Arabidopsis thaliana SRX – Sulfiredoxin, chloroplastic/mitochondrial [Q8GY89]

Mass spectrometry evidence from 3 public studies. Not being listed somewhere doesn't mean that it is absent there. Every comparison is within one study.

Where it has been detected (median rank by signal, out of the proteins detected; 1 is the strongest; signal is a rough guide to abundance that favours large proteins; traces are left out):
seedling | #3900 of 6800 (1 study)

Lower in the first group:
seedlings of Arabidopsis thaliana Col-0; gun1-101 clpc1 double mutant (20 days) vs wild type (11 days): 2.1× (n=3)
Arabidopsis thaliana plants; nitrogen starvation vs control with nitrogen, in atg7 knockout: 1.5× (n=4)